# RBP45C (Polyadenylate-binding protein RBP45C) in Arabidopsis thaliana [Q93W34]

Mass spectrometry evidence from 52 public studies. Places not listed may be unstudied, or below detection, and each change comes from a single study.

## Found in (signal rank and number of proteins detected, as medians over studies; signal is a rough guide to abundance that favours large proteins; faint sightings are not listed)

mature pollen | #340 of 3700 (1 study)
embryo | #540 of 1900 (1 study)
cell suspension culture | #970 of 4800 (1 study)
seedling | #1100 of 4000 (19 studies, middle half 920 to 1300)
leaf | #1100 of 3100 (6 studies, 880 to 2000)
whole plant | #1400 of 4600 (5 studies, 920 to 2800)
cultured cells | #1500 of 3500 (3 studies, 850 to 1500)
root | #2300 of 5700 (6 studies, 990 to 4700)
shoot | #2100 of 4100 (4 studies, 1300 to 2800)
leaf epidermis | #2000 of 3700 (1 study)
rosette | #2500 of 3800 (3 studies, 1500 to 2500)
seed | #3900 of 7800 (1 study)

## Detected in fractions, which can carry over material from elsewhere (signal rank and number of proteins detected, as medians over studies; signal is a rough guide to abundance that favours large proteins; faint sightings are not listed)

cell suspension culture, soluble fraction | #480 of 6000 (1 study)
chloroplasts | #650 of 3700 (1 study)
seed, polysomes | #1700 of 6400 (1 study)
seed, monosomes | #1600 of 5900 (1 study)

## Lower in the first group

carbon starvation vs control with carbon — Arabidopsis thaliana Col-0 plants — 1.6× (n=4)
carbon starvation vs control with carbon, in atg7 knockout — Arabidopsis thaliana plants — 1.6× (n=4)

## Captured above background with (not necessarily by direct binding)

UV crosslinked vs non-crosslinked oligo(dT) capture — oligo(dT) RNA interactome capture pull-downs from leaves of mature Arabidopsis thaliana Col-0 plants — 960× (n=4)
GBPL3-TurboID-3HA pull-down vs wild-type control pull-down — streptavidin pull-downs from biotin-treated 7-day-old Arabidopsis thaliana seedlings — 4.4× (n=2)